## Homo sapiens Argininosuccinate lyase (ASL) [P04424] (entries 1 to 259 of 777)

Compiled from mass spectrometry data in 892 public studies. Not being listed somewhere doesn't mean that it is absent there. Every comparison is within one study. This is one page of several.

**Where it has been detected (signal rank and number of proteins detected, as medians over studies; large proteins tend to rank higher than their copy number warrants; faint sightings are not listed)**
pheochromocytoma cells — #90 of 3600 (1 study)
primary hepatocytes — #150 of 4900 (3 studies, 110 to 200)
hepatocytes — #130 of 3500 (7 studies, 97 to 250)
liver — #180 of 4700 (21 studies, middle half 120 to 230)
liver microtissues — #100 of 1300 (1 study)
femoral artery — #210 of 3600 (1 study)
prostate cancer organoids — #310 of 7100 (1 study)
bile — #160 of 2000 (2 studies, 140 to 190)
kidney tubules — #280 of 5000 (1 study)
liver spheroids — #310 of 3700 (2 studies, 160 to 450)
Huh7 cells (Homo sapiens with SARS coronavirus) — #450 of 6500 (1 study)
hepatocyte spheroids — #320 of 3200 (3 studies, 160 to 320)
Huh7 cells (Homo sapiens with MERS coronavirus) — #520 of 6900 (1 study)
HepaRG cells — #310 of 2200 (3 studies, 300 to 330)
intestinal organoid monolayers (Homo sapiens with microbial community) — #520 of 6300 (1 study)
patient-derived tumoroids — #570 of 6600 (1 study)
kidney tubulointerstitium — #580 of 6800 (1 study)
HPAF-II cells — #390 of 2700 (3 studies, 340 to 1100)
metastatic pancreatic ductal adenocarcinoma tumor — #630 of 7000 (1 study)
small airway — #390 of 2600 (1 study)
placenta barrier model — #660 of 7000 (1 study)
colon goblet cells — #710 of 6800 (1 study)
kidney cortex — #590 of 4600 (2 studies, 480 to 700)
articular chondrocytes — #780 of 7200 (1 study)
foreskin fibroblasts — #780 of 7200 (1 study)
transplanted colon organoids — #650 of 4700 (1 study)
mesangial cells — #800 of 6800 (1 study)
renal proximal tubular epithelial cells — #870 of 7500 (1 study)
renal proximal tubular epithelial cells (Homo sapiens with BK polyomavirus) — #880 of 7500 (1 study)
blood — #480 of 2200 (2 studies, 290 to 660)
pancreatic ductal adenocarcinoma xenograft (Homo sapiens with Mus musculus) — #560 of 2800 (1 study)
pancreatic stroma — #480 of 2000 (1 study)
pancreatic cancer cell lines — #630 of 3500 (1 study)
tubulointerstitium — #390 of 1300 (1 study)
colon — #720 of 4400 (7 studies, 510 to 1200)
kidney — #640 of 3200 (7 studies, 470 to 720)
colon mucosa — #720 of 3700 (4 studies, 540 to 1200)
SW1463 cells — #1100 of 8600 (1 study)
pancreatic neuroendocrine neoplasm — #1000 of 7000 (1 study)
Hep3B2.1-7 cells — #1000 of 6600 (1 study)
choroid plexus organoids — #970 of 6300 (1 study)
lung adenocarcinoma — #870 of 4800 (2 studies, 750 to 990)
HMy2.C1R cells — #1100 of 7700 (1 study)
liver metastasis — #1100 of 7000 (1 study)
AsPC-1 cells — #810 of 4000 (3 studies, 430 to 830)
synovial membrane — #1100 of 7000 (1 study)
Huh7 cells (Homo sapiens with Severe acute respiratory syndrome coronavirus 2) — #1200 of 7600 (1 study)
pancreatic tumor epithelium — #750 of 3200 (1 study)
Huh-7 Lunet cells — #700 of 2700 (1 study)
NT2-D1 cells — #960 of 4800 (1 study)
MCF7 and T47D cells — #1200 of 7400 (1 study)
ileal surface epithelium — #460 of 1100 (1 study)
ABC-1 cells — #820 of 3300 (1 study)
Caco-2 cells — #990 of 4900 (6 studies, 480 to 2900)
honeycomb cyst airway — #860 of 3500 (1 study)
OE19 cells — #820 of 3200 (1 study)
U1 cells (Homo sapiens with Human immunodeficiency virus 1) — #1200 of 6400 (1 study)
cerebral thrombus — #340 of 530 (1 study)
kidney tubular epithelial cells — #1400 of 9200 (1 study)
colorectal adenoma — #1100 of 5200 (2 studies, 980 to 1200)
Calu-3 cells (Homo sapiens with Severe acute respiratory syndrome coronavirus 2) — #1300 of 7400 (4 studies, 530 to 2900)
LS180 cells — #1600 of 11000 (1 study)
pancreatic duct-like organoids — #1100 of 5200 (2 studies, 960 to 1300)
small intestine epithelium — #470 of 890 (1 study)
jejunal enterocytes — #1200 of 6200 (1 study)
pancreatic stellate cells — #1000 of 4200 (1 study)
uterine fluid — #790 of 2400 (1 study)
HEK293 Flp-In cells — #1500 of 8400 (1 study)
cartilage chondrocytes — #910 of 3100 (1 study)
cultured adipocytes — #1300 of 6000 (1 study)
platelets — #980 of 3500 (5 studies, 710 to 2200)
soleus muscle — #1100 of 4700 (2 studies, 250 to 2000)
ileum — #990 of 3500 (1 study)
pancreatic tumor — #1500 of 7600 (3 studies, 1300 to 1700)
neutrophils — #900 of 2900 (5 studies, 320 to 1000)
tumor — #1300 of 6200 (1 study)
metastatic tumor — #780 of 2100 (1 study)
PNT1A cells — #1200 of 5300 (1 study)
red blood cells — #500 of 840 (3 studies, 390 to 510)
Huh1 cells — #1300 of 5900 (2 studies, 1200 to 1400)
jejunal mucosa — #1400 of 6400 (1 study)
HT-29 cells — #1500 of 7500 (5 studies, 550 to 1700)
colorectal cancer organoids — #1400 of 6300 (2 studies, 1000 to 1800)
H1975 cells — #970 of 3000 (1 study)
ascending colon — #840 of 2300 (1 study)
adipose tissue mast cells — #980 of 3000 (1 study)
gastric cancer cell lines — #1600 of 7500 (1 study)
germinal vesicle oocytes — #1400 of 6000 (1 study)
Hs 578T cells — #1300 of 5500 (1 study)
surgical drain fluid — #750 of 1700 (1 study)
TEX cells — #1500 of 6800 (1 study)
dermal lymphatic endothelial cells — #1200 of 4600 (1 study)
MKN cells — #860 of 2200 (1 study)
HepAD38 cells — #1200 of 4400 (1 study)
C3A cells — #1100 of 3400 (1 study)
SK-BR-3 cells — #1400 of 5700 (2 studies, 800 to 2000)
OKF6/TERT1 cells — #1200 of 4100 (1 study)
SNU-C5 cells (Homo sapiens with Escherichia coli) — #1800 of 9100 (1 study)
pancreas — #1100 of 3600 (6 studies, 260 to 2000)
HepG2 cells — #1500 of 6200 (19 studies, middle half 970 to 2200)
rectal cancer — #1200 of 4000 (1 study)
myotubes — #1300 of 4800 (1 study)
THP-1 macrophages (Homo sapiens with Vaccinia virus) — #1600 of 7200 (1 study)
bone marrow mesenchymal stem cells — #1400 of 5500 (2 studies, 1300 to 1500)
KM12C cells — #1600 of 6800 (1 study)
blood neutrophils — #1200 of 3900 (8 studies, middle half 940 to 1600)
H441 cells — #1700 of 7600 (3 studies, 1700 to 1900)
exocrine pancreas — #1500 of 5800 (2 studies, 1300 to 1600)
LX-2 cells — #1700 of 7300 (2 studies, 1300 to 2000)
intervertebral disc — #720 of 1400 (1 study)
thrombus — #820 of 1800 (2 studies, 640 to 1000)
Caco-2 cells (Homo sapiens with Severe acute respiratory syndrome coronavirus 2) — #1400 of 5100 (4 studies, 460 to 3000)
enteroids — #1600 of 6300 (1 study)
osteoblasts — #1700 of 7100 (1 study)
liver sinusoidal endothelial cells — #1600 of 6800 (1 study)
skin-derived mast cells — #1300 of 4100 (1 study)
dermal fibroblasts — #1500 of 5700 (8 studies, middle half 1200 to 2400)
lung airway cells — #780 of 1500 (1 study)
SNU-C5 cells — #1800 of 8000 (1 study)
colon organoids — #1200 of 3300 (3 studies, 470 to 1400)
skin mast cells — #1100 of 2900 (1 study)
terminal ileum — #790 of 1500 (1 study)
duodenum — #690 of 1200 (1 study)
RCC4 cells — #1600 of 6300 (1 study)
anterior lens capsule — #1500 of 5500 (1 study)
proximal colon — #800 of 1600 (1 study)
cancer-associated fibroblasts — #1700 of 6700 (2 studies, 1400 to 1900)
KM12SM cells — #1700 of 6700 (1 study)
mammary epithelial and breast cancer cell lines — #1400 of 4300 (1 study)
stratum corneum — #1200 of 3500 (1 study)
upper respiratory tract swabs (Homo sapiens with Severe acute respiratory syndrome coronavirus 2) — #730 of 1200 (1 study)
pancreatic β-like cell spheroids — #1000 of 2400 (1 study)
drain fluid — #810 of 1500 (1 study)
NB1 cells — #1900 of 8300 (2 studies, 1500 to 2300)
ovarian carcinoma — #1400 of 4400 (1 study)
MRC-5 cells (Homo sapiens with Simian adenovirus Y25 with Severe acute respiratory syndrome coronavirus 2) — #1600 of 5900 (1 study)
dermal microvascular endothelial cells — #1700 of 6700 (2 studies, 1300 to 2200)
embryoid bodies — #1800 of 7200 (1 study)
nasal epithelium ALI culture (Homo sapiens with Severe acute respiratory syndrome coronavirus 2) — #1400 of 4300 (1 study)
BE(2)-C cells — #1800 of 7400 (1 study)
SK-N-BE(2) cells — #1900 of 7600 (1 study)
urothelial cells (Homo sapiens with BK polyomavirus) — #1900 of 7500 (1 study)
hTERT RPE-1 cells — #1900 of 7800 (2 studies, 1500 to 2300)
blood platelets — #1100 of 2600 (4 studies, 960 to 1300)
SET-2 cells — #1700 of 5900 (1 study)
colorectal tumor — #1400 of 4000 (5 studies, 840 to 2100)
SW1990 cells — #1800 of 7000 (1 study)
nasal epithelium ALI culture — #1400 of 4300 (1 study)
fibroblasts (Homo sapiens with Murine respirovirus) — #1900 of 7300 (1 study)
urothelial cells — #1900 of 7500 (1 study)
intestinal epithelial cell monolayers — #1600 of 5500 (1 study)
endothelial colony forming cells — #2000 of 8300 (1 study)
SK-MEL-28 cells — #2300 of 11000 (1 study)
lung microvascular endothelial cells — #1500 of 4600 (1 study)
blood outgrowth endothelial cells — #2000 of 8300 (1 study)
tear fluid — #1100 of 2400 (5 studies, 540 to 1200)
exocrine pancreas parenchyma — #1100 of 2500 (1 study)
T47D cells — #1500 of 4300 (8 studies, middle half 1100 to 1600)
A-498 cells — #1600 of 5300 (2 studies, 1100 to 2200)
olfactory mucosa — #1300 of 3300 (1 study)
cardiac endothelial cells — #2100 of 8400 (1 study)
gingival fibroblasts (Homo sapiens with Human alphaherpesvirus 1) — #1600 of 5200 (1 study)
LN-18 cells — #1100 of 2300 (1 study)
podocytes — #1200 of 2900 (1 study)
oocytes — #980 of 1900 (1 study)
peripheral blood mononuclear cells — #1700 of 5900 (5 studies, 1400 to 2000)
liver endothelial cells — #2100 of 8400 (1 study)
cancer cell lines — #1900 of 6900 (2 studies, 1400 to 2400)
blastocyst — #1700 of 5800 (1 study)
thyroid gland — #1500 of 4100 (2 studies, 1300 to 1600)
intestine — #1100 of 2400 (2 studies, 770 to 1400)
distal colon — #910 of 1600 (1 study)
head and neck squamous cell carcinoma tumor — #2200 of 9200 (1 study)
skeletal muscle myotubes — #1300 of 3400 (2 studies, 950 to 1700)
lung — #1500 of 4000 (8 studies, middle half 1100 to 1700)
CHME3 cells — #1400 of 3800 (1 study)
pancreatic islets — #1600 of 4700 (3 studies, 1300 to 1700)
differentiated neural progenitor cells — #1800 of 5900 (1 study)
cholangiocytes — #2000 of 7500 (1 study)
luminal progenitor cells — #1800 of 5800 (1 study)
CHP-212 cells — #1000 of 1900 (1 study)
NCI-H2030 cells — #1800 of 5600 (2 studies, 1700 to 1800)
brain microvascular endothelial cells — #1700 of 4900 (5 studies, 1400 to 2300)
lung endothelial cells — #2200 of 8500 (1 study)
esophagus — #1800 of 5800 (3 studies, 840 to 1900)
mural thrombus — #990 of 1700 (1 study)
reticulocytes — #810 of 1200 (1 study)
aortic endothelial cells — #1900 of 6100 (2 studies, 1400 to 2300)
synovial fibroblasts — #1800 of 6000 (1 study)
H4 cells — #1700 of 5100 (1 study)
kidney endothelial cells — #2200 of 8500 (1 study)
1BR3-hTERT cells — #2100 of 7400 (1 study)
DU145 cells — #1900 of 6200 (2 studies, 1800 to 2000)
Capan-2 cells — #1500 of 3700 (2 studies, 1300 to 1600)
THP-1 macrophages — #1800 of 5500 (6 studies, 1500 to 3000)
Panc 10.05 cells — #1800 of 5500 (1 study)
OE33 cells — #1600 of 4600 (2 studies, 1400 to 1800)
coronary artery smooth muscle cells — #1500 of 3600 (2 studies, 1300 to 1700)
blood serum — #880 of 1300 (1 study)
hESC-derived organoids — #2100 of 7200 (1 study)
OV81.2 cells — #2100 of 7200 (1 study)
LS1034 cells — #2200 of 7900 (1 study)
meninges — #1400 of 3100 (1 study)
HFFF-TERT fibroblasts (Homo sapiens with Human betaherpesvirus 5) — #2100 of 7000 (2 studies, 1900 to 2200)
QH cells — #1500 of 3500 (1 study)
CFPAC-1 cells — #1200 of 2200 (2 studies, 1000 to 1300)
cardiac fibroblasts — #1400 of 3200 (2 studies)
fibroblasts — #2000 of 6800 (5 studies, 1200 to 3700)
jejunal enteroids — #2000 of 6700 (1 study)
nasal mucosa — #1600 of 4000 (1 study)
prefrontal cortex — #2300 of 8500 (1 study)
SCaBER cells — #1900 of 5400 (1 study)
skull bone marrow — #1700 of 4300 (1 study)
sputum — #1300 of 2600 (1 study)
OECM-1 cells — #2100 of 6700 (1 study)
gingival crevicular fluid (Homo sapiens with microbial community) — #1300 of 2500 (1 study)
HPNE cells — #1800 of 4900 (1 study)
ovarian clear cell carcinoma cells — #2000 of 6100 (1 study)
cultured breast cell line — #2100 of 6900 (1 study)
lung tumor — #1800 of 4700 (5 studies, 1300 to 2600)
MCF-7 cells — #2100 of 6400 (21 studies, middle half 1600 to 2600)
dental pulp stem cells — #1700 of 4400 (1 study)
NCI-H1975 cells — #1900 of 5500 (2 studies, 1000 to 2800)
fibroblasts (Homo sapiens with human cytomegalovirus) — #2100 of 6600 (1 study)
brain endothelial cells — #2400 of 8500 (1 study)
N/TERT keratinocytes — #1800 of 4700 (1 study)
SNU-423 cells — #2100 of 6600 (1 study)
mesenchymal stem cells — #2100 of 6300 (3 studies, 1800 to 2500)
Calu-3 cells — #2300 of 7400 (2 studies, 870 to 3700)
Kasumi-1 cells — #1800 of 4500 (3 studies, 1500 to 3400)
epithelial cells — #1400 of 2900 (1 study)
BT-474 cells — #2000 of 5800 (4 studies, 1500 to 2700)
3D bone model — #1500 of 3300 (1 study)
lentoid bodies — #2500 of 8700 (1 study)
MIA PaCa-2 cells — #2100 of 6100 (8 studies, middle half 1500 to 2500)
frontal cortex — #2000 of 5500 (2 studies, 1900 to 2100)
breast — #2200 of 6600 (2 studies, 2100 to 2300)
medulla oblongata — #1500 of 2900 (1 study)
glomerulus — #1500 of 2900 (2 studies, 1200 to 1700)
cultured cancer cells — #2500 of 8300 (1 study)
iPSC-derived astrocytes (Homo sapiens with JC polyomavirus) — #2400 of 7600 (1 study)
MRC-5 cells — #1900 of 4700 (2 studies, 1600 to 2200)
midbrain organoids — #1800 of 4400 (2 studies, 1400 to 2200)
DLD-1 cells — #2600 of 8900 (3 studies, 550 to 2900)
Tig120 fibroblasts — #1600 of 3500 (1 study)
vertebra — #2100 of 5700 (1 study)
bronchoalveolar lavage fluid — #1200 of 2000 (3 studies, 430 to 1800)
HCC1937 cells — #1800 of 4100 (1 study)
aortic valve — #1700 of 3800 (1 study)
pleura — #2100 of 5500 (1 study)
pelvis — #2000 of 5400 (1 study)
temporal artery — #1800 of 4200 (1 study)
1321N1 cells — #2900 of 11000 (1 study)
bone marrow plasma cells — #2000 of 4900 (2 studies, 1600 to 2300)
skull — #1800 of 4200 (2 studies, 1700 to 1900)
skin organoid epidermis — #2400 of 7100 (1 study)
NUGC cells — #1300 of 2200 (1 study)
SKM-1 cells — #2200 of 6000 (1 study)
SNU-387 cells — #2300 of 6300 (2 studies, 1500 to 3000)